Bone marrow neutrophils from mice with systemic Candida albicans infection compared with PBS-injected controls [1-119 of 238]

Mice were injected intravenously with Candida albicans strain SC5314 or with PBS and culled five days later. Neutrophils were then isolated from bone marrow by magnetic enrichment and Ly-6G/CD11b sorting. Both sexes were used in equal numbers. Systemic fungal infection drives emergency granulopoiesis, in which the marrow steps up neutrophil production and can release less mature cells.

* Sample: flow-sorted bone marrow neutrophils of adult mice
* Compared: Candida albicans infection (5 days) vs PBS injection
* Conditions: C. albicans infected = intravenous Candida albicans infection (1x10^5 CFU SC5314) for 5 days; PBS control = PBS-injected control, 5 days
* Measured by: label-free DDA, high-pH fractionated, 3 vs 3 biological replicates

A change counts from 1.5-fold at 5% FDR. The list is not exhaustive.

Of 4077 proteins tested, 161 were higher and 77 lower in “C. albicans infected” than in “PBS control”.

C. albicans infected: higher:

| gene name | fold change | consistent replicates |
| --- | --- | --- |
| Kif15 | 8.8x | 3/3 |
| Aldh18a1 | 8.6x | 3/3 |
| Nat10 | 8.2x | 3/3 |
| Cdk1 | 7.8x | 3/3 |
| Ube4b | 7.3x | 3/3 |
| Kif2c | 6.1x | 3/3 |
| Gfm1 | 5.9x | 3/3 |
| Oat | 5.9x | 3/3 |
| Gtf2i | 5.3x | 3/3 |
| Pnpt1 | 4.9x | 3/3 |
| Manf | 4.3x | 3/3 |
| Mdc1 | 4.2x | 3/3 |
| Hells | 4.2x | 3/3 |
| Lrpprc | 4x | 3/3 |
| Mdn1 | 4x | 3/3 |
| Parp1 | 3.7x | 3/3 |
| Wdhd1 | 3.7x | 3/3 |
| Cip2a | 3.7x | 3/3 |
| Dut | 3.6x | 3/3 |
| Ascc3 | 3.6x | 3/3 |
| Pla2g7 | 3.5x | 3/3 |
| Parp4 | 3.4x | 3/3 |
| Chd7 | 3.4x | 3/3 |
| Rrm1 | 3.4x | 3/3 |
| Gemin5 | 3.3x | 3/3 |
| Top2a | 3.2x | 3/3 |
| Anapc1 | 3.2x | 3/3 |
| Hccs | 3.1x | 3/3 |
| Helz2 | 3x | 3/3 |
| Rps19 | 3x | 3/3 |
| Mthfd2 | 3x | 3/3 |
| Gatm | 3x | 3/3 |
| Mrpl37 | 3x | 3/3 |
| Elp2 | 2.9x | 3/3 |
| Dhx30 | 2.9x | 3/3 |
| Nt5c3a | 2.9x | 3/3 |
| Asns | 2.9x | 3/3 |
| Fanci | 2.9x | 3/3 |
| Lonp2 | 2.8x | 3/3 |
| Rps23 | 2.7x | 3/3 |
| Lyar | 2.6x | 3/3 |
| Dap3 | 2.6x | 3/3 |
| Nle1 | 2.5x | 3/3 |
| Pycr2 | 2.5x | 3/3 |
| Mrpl40 | 2.4x | 3/3 |
| Mtap | 2.4x | 3/3 |
| Hspd1 | 2.4x | 3/3 |
| Scamp1 | 2.4x | 3/3 |
| Mrps27 | 2.4x | 3/3 |
| Fam98a | 2.3x | 3/3 |
| Cwc25 | 2.3x | 3/3 |

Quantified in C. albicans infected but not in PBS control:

| symbol | replicates detected |
| --- | --- |
| Lipg | 3/3 |
| Serpina3n | 3/3 |
| Tubb6 | 3/3 |
| Rplp1 | 3/3 |
| Wdr12 | 3/3 |
| Usp48 | 3/3 |
| Tfrc | 3/3 |
| Uhrf1 | 3/3 |
| Mrpl39 | 3/3 |
| Kri1 | 3/3 |
| Coro2a | 3/3 |
| Apcs | 3/3 |
| Tbrg4 | 3/3 |
| Tars2 | 3/3 |
| Heatr1 | 3/3 |
| Jak3 | 3/3 |
| Ndufb3 | 3/3 |

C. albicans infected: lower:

| gene | fold change | consistent replicates |
| --- | --- | --- |
| Fmnl2 | 12x | 3/3 |
| Cd101 | 7.4x | 3/3 |
| Mgll | 6x | 2/2 |
| Il1rn | 4.9x | 3/3 |
| Srd5a3 | 4.6x | 2/2 |
| Ces1c | 4.3x | 2/2 |
| Fbp1 | 4x | 3/3 |
| S100a8 | 3.2x | 2/2 |
| Cpq | 2.9x | 2/2 |
| Cryl1 | 2.8x | 2/2 |
| Nudt4 | 2.7x | 3/3 |
| Ldhb | 2.6x | 3/3 |
| Blvrb | 2.6x | 3/3 |
| Tpm4 | 2.5x | 3/3 |
| Tbxas1 | 2.5x | 2/2 |
| Tnfaip8l2 | 2.4x | 3/3 |
| Sh3glb1 | 2.3x | 3/3 |
| Phkg2 | 2.3x | 3/3 |
| Dhrs11 | 2.3x | 3/3 |
| Ctsh | 2.3x | 3/3 |
| S100a9 | 2.2x | 3/3 |
| Glul | 2.2x | 3/3 |
| Borcs6 | 2.2x | 3/3 |
| Itgav | 2.1x | 3/3 |
| Ggh | 2.1x | 3/3 |
| Anxa5 | 2.1x | 3/3 |
| F5 | 2x | 3/3 |
| Nedd9 | 2x | 3/3 |
| Lyz2 | 2x | 3/3 |
| Ublcp1 | 2x | 3/3 |
| Gss | 1.9x | 2/2 |
| Bcap31 | 1.9x | 3/3 |
| Prcp | 1.9x | 3/3 |
| Bmx | 1.9x | 3/3 |
| Cyba | 1.9x | 3/3 |
| Phactr2 | 1.8x | 3/3 |
| Timp2 | 1.8x | 3/3 |
| Xylt1 | 1.8x | 3/3 |
| Stx11 | 1.8x | 3/3 |
| Rasa3 | 1.8x | 3/3 |
| Pitpnm1 | 1.8x | 3/3 |
| Rap2b | 1.8x | 3/3 |
| Atp1b1 | 1.8x | 3/3 |
| Inhba | 1.8x | 3/3 |
| Rab11b | 1.8x | 3/3 |
| Cotl1 | 1.8x | 3/3 |
| Arl6ip6 | 1.8x | 3/3 |
| Tfeb | 1.8x | 3/3 |
| Gdi1 | 1.7x | 3/3 |
| Uba3 | 1.7x | 3/3 |
| Rab11fip1 | 1.7x | 3/3 |

Proteins of mitosis and DNA replication rise in infected mice, including CDK1, topoisomerase 2-alpha, KIF15, KIF2C, ribonucleotide reductase RRM1, UHRF1, HELLS and WDHD1, along with several ribosomal proteins. This pattern could fit a younger, still-dividing neutrophil population, although a change within mature cells is not excluded. Plasma acute-phase proteins such as hemopexin, ceruloplasmin, fibrinogen and serpin A3N increase while albumin and transthyretin fall, which likely reflects the systemic acute-phase response in the surrounding fluid rather than synthesis by neutrophils.